PC 16:3_16:0

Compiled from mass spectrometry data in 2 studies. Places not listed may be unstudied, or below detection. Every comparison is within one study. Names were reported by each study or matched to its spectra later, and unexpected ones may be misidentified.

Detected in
- U2OS cells (Homo sapiens)	1 study
- mPDAC1 cells (Mus musculus)	1 study
- pancreatic cancer cells (Mus musculus)	1 study

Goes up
- alpha-eleostearic acid (50 uM, 24 h) vs vehicle, in RPMI [mouse pancreatic ductal adenocarcinoma mPDAC1 cells cultured in RPMI]: 11x (n=3)
- alpha-eleostearic acid (50 uM, 24 h) vs vehicle, in TIFM [mouse pancreatic ductal adenocarcinoma mPDAC1 cells cultured in tumor interstitial fluid medium (TIFM)]: 20x (n=3)
- alpha-eleostearic acid (50 uM, 24 h) vs vehicle, in TIFM plus arginine [mouse pancreatic ductal adenocarcinoma mPDAC1 cells cultured in TIFM supplemented with arginine (1.149 mM)]: 26x (n=3)
- tung oil-BSA vs fatty acid-free BSA, cells in RPMI [mouse mPDAC1 pancreatic cancer cells cultured in RPMI]: 5.1x (n=3)
- tung oil-BSA vs fatty acid-free BSA, cells in TIFM [mouse mPDAC1 pancreatic cancer cells cultured in TIFM (tumor interstitial fluid medium)]: 4.2x (n=3)